# Emb – Embigin in Mus musculus

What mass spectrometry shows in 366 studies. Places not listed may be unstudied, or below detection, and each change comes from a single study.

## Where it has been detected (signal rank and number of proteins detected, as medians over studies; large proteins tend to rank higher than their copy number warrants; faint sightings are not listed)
  embryo | #270 of 5700 (1 study)
  γδT17 cells | #360 of 6100 (1 study)
  mast cells | #490 of 6600 (1 study)
  NSC-34 cells | #510 of 6300 (1 study)
  IMG microglial cells | #570 of 7700 (2 studies, 510 to 630)
  hematopoietic progenitor cells | #550 of 6600 (1 study)
  BMA3.1A7 cells | #580 of 5500 (1 study)
  Neuro-2a cells | #580 of 5200 (4 studies, 170 to 710)
  spinal cord macrophages | #760 of 8400 (1 study)
  Hoxb8 progenitor cells | #580 of 4800 (1 study)
  Th17 cells | #670 of 4600 (2 studies, 570 to 760)
  Hoxb8-derived neutrophils | #630 of 3900 (1 study)
  Th2 cells | #900 of 7200 (2 studies, 520 to 1300)
  MIN6 cells | #830 of 5600 (2 studies, 820 to 840)
  AML cells | #830 of 5600 (1 study)
  Hoxb8-derived macrophages | #840 of 5100 (2 studies, 450 to 1200)
  blood progenitor cells | #1100 of 8300 (1 study)
  femur | #940 of 6200 (1 study)
  tenocytes | #980 of 6200 (1 study)
  pelvis | #970 of 6100 (1 study)
  blood myeloid cells | #1000 of 6000 (1 study)
  forearm bone | #1100 of 6400 (1 study)
  bone marrow neutrophils | #880 of 4000 (3 studies, 490 to 1800)
  monocytic MDSCs | #600 of 1900 (1 study)
  BV-2 cells | #1100 of 6000 (5 studies, 560 to 1800)
  alveolar type 2 cells | #870 of 3700 (1 study)
  activated T cells | #680 of 2300 (1 study)
  Hoxb8-FL cells | #750 of 2600 (1 study)
  liver-recruited macrophages | #1000 of 4600 (1 study)
  E0771 cells | #1200 of 6000 (1 study)
  bone marrow inflammatory monocytes | #1300 of 6700 (1 study)
  T cells | #1200 of 6100 (3 studies, 1200 to 1700)
  cecal submucosal edema | #720 of 2100 (1 study)
  CD8+ T cells | #1300 of 6500 (15 studies, middle half 1000 to 1700)
  bone marrow-derived dendritic cells | #860 of 2900 (2 studies, 700 to 1000)
  skin fibroblasts | #1200 of 5400 (1 study)
  dorsal root ganglion | #1600 of 8800 (2 studies, 1200 to 1900)
  adipose tissue | #1400 of 6500 (1 study)
  T-cell blasts | #1100 of 4100 (1 study)
  thoracic aorta | #1500 of 7900 (1 study)
  cytotoxic T cells | #1400 of 6600 (5 studies, 1100 to 1700)
  activated splenocytes | #1300 of 5000 (1 study)
  sperm | #1200 of 4200 (3 studies, 630 to 1300)
  calvaria | #1200 of 4600 (1 study)
  bone marrow-derived macrophages | #1200 of 4300 (12 studies, middle half 870 to 1600)
  bone marrow-derived dendritic cells (Mus musculus with Murine coronavirus) | #950 of 2600 (1 study)
  head | #1400 of 5800 (1 study)
  cancer-associated fibroblasts | #1500 of 5500 (1 study)
  immortalized bone marrow-derived macrophages | #1300 of 4400 (5 studies, 1000 to 3000)
  preosteoclasts | #1500 of 5600 (1 study)
  retinal progenitor cells | #1400 of 4700 (1 study)
  natural killer cells | #1400 of 4600 (2 studies, 940 to 1800)
  thymus | #1800 of 7800 (3 studies, 1700 to 2100)
  superior mesenteric artery | #1000 of 2400 (1 study)
  LLC cells | #1600 of 5500 (1 study)
  osteoclasts | #1300 of 3400 (1 study)
  lung neutrophils | #1400 of 4000 (2 studies, 880 to 1900)
  CD4+ T cells | #1900 of 7100 (7 studies, 570 to 3000)
  hypothalamus | #1800 of 6300 (5 studies, 1600 to 2300)
  trachea | #820 of 1300 (1 study)
  B16-F10 cells | #2000 of 7400 (1 study)
  type II pneumocytes | #920 of 1600 (1 study)
  synovial fluid | #1000 of 2000 (1 study)
  lymph node T cells | #2000 of 7000 (1 study)
  brain endothelial cells | #1700 of 4900 (4 studies, 1400 to 2600)
  embryonic stem cells | #1700 of 5000 (19 studies, middle half 1400 to 2600)
  naive CD8+ T cells | #1700 of 4700 (2 studies, 1500 to 1900)
  tendon | #1500 of 3600 (1 study)
  kidney tubules | #1900 of 6100 (2 studies, 1800 to 2000)
  sciatic nerve | #2100 of 7000 (3 studies, 1900 to 2900)
  pancreatic islets | #2100 of 7200 (4 studies, 1400 to 3400)
  lineage-negative bone marrow cells | #1600 of 4000 (1 study)
  B16 cells | #2000 of 5600 (1 study)
  immortalized macrophages | #1800 of 4900 (1 study)
  bone marrow monocytes | #1700 of 4100 (1 study)
  cortex | #2000 of 5400 (2 studies, 1600 to 2500)
  pluripotent stem cells | #2300 of 7000 (1 study)
  bone marrow-derived macrophages (Mus musculus with Mycobacterium avium) | #1300 of 2100 (1 study)
  J774A.1 cells | #2200 of 5900 (1 study)
  microglia | #2100 of 5300 (4 studies, 270 to 4100)
  lens | #1600 of 3200 (1 study)
  3T3-L1 adipocytes | #1600 of 3000 (1 study)
  glomerulus | #1900 of 4100 (2 studies, 890 to 2800)
  mIMCD3 cells | #2200 of 5400 (1 study)
  blood basophils | #1800 of 3700 (1 study)
  pulmonary artery smooth muscle cells | #1400 of 2200 (1 study)
  intestine | #2600 of 7800 (2 studies, 2500 to 2700)
  spinal cord | #2100 of 5300 (2 studies, 1800 to 2500)
  retina | #2200 of 5400 (6 studies, 1700 to 3700)
  macrophages | #2200 of 5500 (2 studies, 610 to 3800)
  bone marrow | #2000 of 4400 (4 studies, 1500 to 3300)
  renal proximal tubule cells | #1400 of 2000 (1 study)
  activated CD4+ T cells | #2100 of 4600 (2 studies, 2000 to 2100)
  back skin dermis | #1300 of 1900 (1 study)
  thalamus | #2800 of 8800 (1 study)
  astrocytes | #2500 of 6800 (2 studies, 1700 to 3400)
  cerebellum | #2400 of 6000 (7 studies, 1000 to 3900)
  lung | #2400 of 5700 (17 studies, middle half 1900 to 2900)
  lymph node fibroblastic reticular cells | #1700 of 2800 (1 study)
  posterior presomitic mesoderm | #2800 of 7400 (1 study)
  C2C12 myotubes | #2400 of 5400 (2 studies, 1500 to 3200)
  paw skin | #2700 of 6900 (2 studies, 1900 to 3500)
  C2C12 cells | #2500 of 6100 (2 studies, 2100 to 2900)
  brown adipose tissue | #2400 of 5300 (2 studies, 1700 to 3000)
  neural stem cells | #2500 of 6000 (2 studies, 520 to 4600)
  gastruloids | #2300 of 5000 (1 study)
  hippocampus | #2400 of 5300 (21 studies, middle half 1900 to 3000)
  somites | #2900 of 7500 (1 study)
  aorta | #2200 of 4400 (3 studies, 2100 to 2300)
  lung fibroblasts | #3000 of 7100 (1 study)
  fibroblasts | #2800 of 6400 (2 studies, 2500 to 3100)
  kidney | #2700 of 5700 (21 studies, middle half 1800 to 3200)
  anterior presomitic mesoderm | #3100 of 7500 (1 study)
  brain | #2700 of 5900 (26 studies, middle half 2300 to 3200)
  peritoneal mast cells | #2500 of 4700 (1 study)
  pericytes | #2600 of 5000 (1 study)
  forebrain | #3200 of 7600 (1 study)
  stomach | #3300 of 8000 (2 studies, 3100 to 3500)
  lung tumor | #2500 of 4400 (1 study)
  gonadal white adipocytes | #3200 of 7600 (1 study)
  Pfa1 cells | #2400 of 4100 (1 study)
  neuroblastoma tumor | #3500 of 8200 (2 studies, 3400 to 3600)
  muscle | #2300 of 3500 (1 study)
  neural retina | #3000 of 6200 (2 studies, 2700 to 3400)
  circle of Willis | #2400 of 4000 (1 study)
  leukemia stem cells | #3000 of 6100 (2 studies, 1100 to 4800)
  cerebral cortex | #3100 of 6600 (9 studies, middle half 2800 to 3800)
  testis | #3000 of 5900 (7 studies, 2000 to 4400)
  pancreatic epithelial cells | #2800 of 5400 (1 study)
  CGR8 cells | #3000 of 6000 (1 study)
  alveolar macrophages | #2500 of 4000 (1 study)
  frontal cortex | #2600 of 4200 (1 study)
  jejunum | #3500 of 7600 (2 studies)
  cortical astrocytes | #3300 of 6500 (1 study)
  colon | #3000 of 5300 (2 studies, 1900 to 4200)
  striatum | #3400 of 6700 (4 studies, 3100 to 4200)
  naive CD4+ T cells | #2600 of 3800 (1 study)
  fetal liver HSPCs | #2600 of 3800 (1 study)
  prefrontal cortex | #3300 of 5600 (4 studies, 2700 to 4100)
  nucleus accumbens | #3200 of 5400 (1 study)
  embryonic fibroblasts | #3700 of 6600 (10 studies, middle half 3000 to 4300)
  NIH-3T3 cells | #3300 of 5300 (4 studies, 2700 to 3900)
  MutuDC cells | #3800 of 6400 (1 study)
  skeletal muscle | #4500 of 7500 (2 studies, 4400 to 4500)
  ovary | #4000 of 5900 (1 study)
  ML-1 cells | #4500 of 7000 (1 study)
  spleen | #4900 of 8100 (5 studies, 2300 to 5100)
  hippocampal neurons | #5400 of 8000 (1 study)
  cortical neurons | #5800 of 8600 (1 study)

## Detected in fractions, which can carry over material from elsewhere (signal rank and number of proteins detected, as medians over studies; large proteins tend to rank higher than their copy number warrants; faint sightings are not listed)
  M1 myeloid leukemia cells, cell surface | #9 of 800 (1 study)
  embryonic fibroblasts, cell surface | #13 of 570 (1 study)
  E0771 LM2 cells, plasma membrane | #41 of 3300 (1 study)
  T-cell blasts, T-cell immunological synaptosomes | #86 of 3300 (1 study)
  COPI vesicles | #44 of 560 (1 study)
  T-cell blasts, exosomes | #110 of 3100 (1 study)
  embryonic stem cells, cell surface | #93 of 1000 (1 study)
  cytotoxic T cells, extracellular vesicles | #120 of 1100 (2 studies, 99 to 140)
  induced regulatory T cells, cell surface | #190 of 2400 (1 study)
  bone marrow, membranes | #380 of 8500 (1 study)
  bone marrow-derived macrophages, phagosomes | #240 of 2100 (1 study)
  T cells, extracellular vesicles | #140 of 620 (1 study)
  B16-F1R2 cells, extracellular vesicles | #300 of 1500 (1 study)
  B16-F10 cells, extracellular vesicles | #290 of 1400 (2 studies, 260 to 320)
  brain, extracellular vesicles | #400 of 2500 (2 studies, 300 to 500)
  B16-F1 cells, extracellular vesicles | #330 of 1500 (1 study)
  lung, extracellular vesicles | #540 of 2600 (1 study)
  brain, synaptoneurosomes | #1100 of 4300 (1 study)
  bone marrow, cytoplasm | #1600 of 8000 (1 study)
  inferior colliculus, synaptosome-enriched P2 fraction | #1200 of 4700 (1 study)
  C2C12 cells, cytoplasm | #1900 of 6900 (1 study)

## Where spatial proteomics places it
  plasma membrane | E14TG2a cells

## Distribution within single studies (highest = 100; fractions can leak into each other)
  lung 100, kidney 80, thymus 43
  BV-2 cells 100, cultured microglia 4, microglia 1
  brain 100, kidney 85, liver 36
  lung 100, brain 72, bone marrow 55, kidney 37, down to subcutaneous white adipose tissue 17

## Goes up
  TLR9 ligand added vs none, in wild-type B cells stimulated with anti-IgM and anti-CD40 — splenic CD23+ B cells from mice, purified and stimulated in vitro — 5.2-fold (n=4)
  TLR9 ligand added vs none, in Rock1 knockout B cells stimulated with anti-IgM and anti-CD40 — splenic CD23+ B cells from mice, purified and stimulated in vitro — 5.2-fold (n=4)
  4 weeks vs 1 week of age — brain of C57BL/6J mice — 3.4-fold (n=9)
  Igf2 GGCT motif deletion vs wild type — C2C12 mouse myoblast cell lysates — 1.9-fold
  day 3 vs day 0 of reprogramming, wild-type — mouse embryonic fibroblasts and early iPSC colonies during reprogramming with Yamanaka factors — 1.8-fold (n=3)
  day 3 vs day 0 of reprogramming, CYLD-deficient — mouse embryonic fibroblasts and early iPSC colonies during reprogramming with Yamanaka factors — 2.2-fold (n=3)
  24 h of epiblast-like cell induction vs untreated — mouse embryonic stem cells (E14TG2a) differentiated towards epiblast-like cells — 99-fold (n=4)
  48 h of epiblast-like cell induction vs untreated — mouse embryonic stem cells (E14TG2a) differentiated towards epiblast-like cells — 400-fold (n=4)
  72 h of epiblast-like cell induction vs untreated — mouse embryonic stem cells (E14TG2a) differentiated towards epiblast-like cells — 430-fold (n=4)
  serum/LIF steady state vs 2iL ground state — mouse E14Tg2a embryonic stem cells — 16-fold (n=3)
  epiblast-like stem cells (72 h) vs 2iL ground state — mouse E14Tg2a embryonic stem cells — 20-fold (n=3)
  2iL to serum/LIF for 1 day vs 2iL — mouse E14Tg2a embryonic stem cells — 6.2-fold (n=3)
  2iL to serum/LIF for 3 days vs 2iL — mouse E14Tg2a embryonic stem cells — 23-fold (n=3); this study has 4 more such comparisons
  Lsd1 knockout vs wild type — mouse CCE embryonic stem cells — 1.3-fold (n=4)
  epiblast-like cells (48 h differentiation) vs naive embryonic stem cells, both wild type — epiblast-like cells differentiated for 48 h from mouse J1 embryonic stem cells vs naive mouse J1 embryonic stem cells cultured in 2i/LIF — 4.6-fold (n=3)
  Elp3 knockout vs control, both with 50 nM rapamycin — mouse EPP2 pancreatic cancer cells with doxycycline-induced Cas9 — 1.7-fold (n=5)
  48 h vs 0 h — mouse embryonic stem cell-derived gastruloids — 2.1-fold (n=3)
  72 h vs 0 h — mouse embryonic stem cell-derived gastruloids — 3.3-fold (n=3)
  96 h vs 0 h — mouse embryonic stem cell-derived gastruloids — 1.8-fold (n=3)
  120 h vs 0 h — mouse embryonic stem cell-derived gastruloids — 2-fold (n=3)
  medium from Atg7 knockout adipocytes vs medium from wild type adipocytes, both on high-fat diet — medium conditioned for 24 h by gonadal white adipose tissue adipocytes from high-fat-diet-fed mice — 1.7-fold (n=4)
  LPS (6 h) vs untreated — immortalized mouse macrophages (wild type) — 1.6-fold (n=3)
  LPS (24 h) vs untreated — immortalized mouse macrophages (wild type) — 1.5-fold (n=3)
  4 weeks vs 1 week of age — kidney of C57BL/6J mice — 2.8-fold (n=10)
  32 °C vs 37 °C, both in 350 mOsm/l medium — quiescent primary lung fibroblasts from mice, grown to confluence in culture — 1.3-fold (n=2)
  cerulein-induced acute pancreatitis vs sham — pancreas of mice — 1.6-fold (n=6)
  zygotene vs leptotene spermatocytes — sorted male germ cells from mouse testis — 1.7-fold (n=3)
  NHWD870 (4 mg/kg, 3 weeks) vs untreated — testis of six-week-old male C57 mice — 1.6-fold (n=3)
  IL-1β and IL-23 (psoriatic) vs IL-7 alone (homeostatic) — in vitro-expanded IL-17-producing γδ T cells from mouse lymph nodes — 1.7-fold (n=12)

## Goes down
  smooth muscle Srf knockout vs Cre-negative control — whole aorta of Srf-floxed mice treated with tamoxifen — 2.3-fold (n=6)
  Emc3 knockout vs floxed control — brown adipose tissue of mice — 4-fold (n=3)
  Acly shRNA knockdown vs control — mouse C3H10T1/2 cells — 3.2-fold (n=3)
  CD3/CD28 activation for 48 h vs non-stimulated, empty vector — primary CD4+ T cells from mice transduced with an empty vector — 1.7-fold (n=4)
  Tmed10 knockout vs non-targeting control sgRNA — anti-CD3-activated CD8 T cells from spleens of OT-I/Cas9 mice, expanded in culture — 2-fold (n=6)
  lysolecithin lesion at 7 dpi vs no injection — corpus callosum of mice — quantified only in 0 dpi control (n=4)
  2i + LIF medium vs serum + LIF medium — 46C mouse embryonic stem cells — 6.1-fold (n=2)
  wild-type LSD1 rescue vs Lsd1 knockout — mouse CCE embryonic stem cells — 1.3-fold (n=4)
  catalytic-mutant LSD1 (A540E/K662A) rescue vs Lsd1 knockout — mouse CCE embryonic stem cells — 1.6-fold (n=4)
  extracellular Kdo2-lipid A (1 ng/mL, 24 h) vs untreated — immortalized bone-marrow-derived macrophages from mice — 4.2-fold (n=3)
  Pam3CSK4 priming then transfected Kdo2-lipid A vs untreated — immortalized bone-marrow-derived macrophages from mice — 5.3-fold (n=3)
  Mettl9 knockout vs wild type — neural stem cells differentiated in culture from mouse E14 embryonic stem cells — 1.7-fold (n=3)
  14-week-old vs 4-week-old females — paw skin (dermis and epidermis) of C57BL/6J mice — 1.5-fold (n=4)
  retinoic acid (36 h) vs untreated — in vitro cultured undifferentiated spermatogonia from mouse testis — 1.3-fold (n=3)
  smooth muscle-specific LRP1 knockout vs wild type — superior mesenteric artery of 14-week-old mice — 1.6-fold (n=4)
  Stat3 S727 mutant vs wild type — in vitro differentiated Th17 T cells from mouse — 1.7-fold (n=4)

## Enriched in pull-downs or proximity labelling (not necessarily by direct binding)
  lock-HRP conjugate vs unlinked lock and HRP mixture, on pMHC N4 probes — streptavidin pull-downs of biotin-tagged proteins from OT-1 CD8+ T cells on DNA tension probe surfaces presenting pMHC N4 — 5.8-fold (n=3)
  HRP-coated E. coli phagosome labeling vs unlabeled E. coli control — phagosome lumen proximity-labeling pull-downs from immortalized mouse bone marrow-derived macrophages — quantified only in HRP E. coli (n=3)
  hydroxylamine-treated vs no-hydroxylamine control, untreated cells — acyl-biotin exchange pull-downs from immortalized mouse bone marrow-derived macrophages — quantified only in untreated HA+ (n=3)
  hydroxylamine-treated vs no-hydroxylamine control, LPS-stimulated cells — acyl-biotin exchange pull-downs from immortalized mouse bone marrow-derived macrophages — quantified only in LPS HA+ (n=3)
  APEX2 labeling vs APEX2-negative control — streptavidin pull-downs from ventral midbrain of adult mice with APEX2 expressed in dopaminergic neurons — quantified only in VM APEX2 (n=4)

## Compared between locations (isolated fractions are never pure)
  isolated brain endothelial cells vs full brain tissue — Mus musculus — 2.1-fold higher (n=4)
  RFP-positive vs reporter-negative cells — FACS-sorted cells from mouse embryonic stem cell-derived gastruloids — 10-fold higher (n=3)
  villi vs crypts, both pair-fed — Mus musculus — 4.2-fold higher (n=7)
  liver vs brain — Mus musculus — 2.8-fold lower (n=2)
  lung vs liver, ZT7 — Mus musculus nuclear extract — quantified only in Lung ZT7 (n=3)
  nucleus vs cytosol — mouse neural stem cells — 1.6-fold higher (n=4)
  sorted mast cells vs total peritoneal exudate cells — Mus musculus — 5.8-fold higher (n=6)
  TIS vs parental cell lysate — Mus musculus T-cell blasts — 45-fold higher (n=3)
  exosomes vs parental cell lysate — Mus musculus T-cell blasts — 49-fold higher (n=3)
  TIS vs parental cell lysate — Mus musculus T-cell blasts — 47-fold higher (n=3)
  exosomes vs parental cell lysate — Mus musculus T-cell blasts — 19-fold higher (n=3)
  CD8+ vs CD4+ T-cell blast lysate — Mus musculus T-cell blasts — 2.3-fold higher (n=3)
  tendon vs muscle-tendon junction — soleus muscle of mice, dissected into parts — 3.7-fold higher (n=4)
  thymus vs spleen — Mus musculus — quantified only in thymus (n=3)

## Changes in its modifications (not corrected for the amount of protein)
  S309 phosphorylation (P21995): 72 h of epiblast-like cell induction vs untreated — mouse embryonic stem cells (E14TG2a) differentiated towards epiblast-like cells — quantified only in 72 h (n=4)
  S309 phosphorylation (UID98102): 1 Gy X-rays vs unirradiated, 0.5 h after irradiation, in Xrcc5 (Ku80) knockout cells — Xrcc5 (Ku80) knockout mouse IB10 embryonic stem cells — 3.3-fold lower (n=4)
  S312 phosphorylation (P21995): 72 h of epiblast-like cell induction vs untreated — mouse embryonic stem cells (E14TG2a) differentiated towards epiblast-like cells — quantified only in 72 h (n=4)
  S312 phosphorylation (P21995): 32 °C vs 37 °C, both in 350 mOsm/l medium — quiescent primary lung fibroblasts from mice, grown to confluence in culture — 1.5-fold higher (n=2)
  S327 phosphorylation (P21995): high KCl (56 mM, 5 min) vs low KCl (5.6 mM, 5 min) — cultured hippocampal neurons from mouse embryos (DIV21) — 1.6-fold higher (n=4)
  T41 O-GalNAc glycosylation (P21995): Galnt3 knockout vs wild type — submandibular gland of six-month-old female mice — 1.4-fold higher (n=2)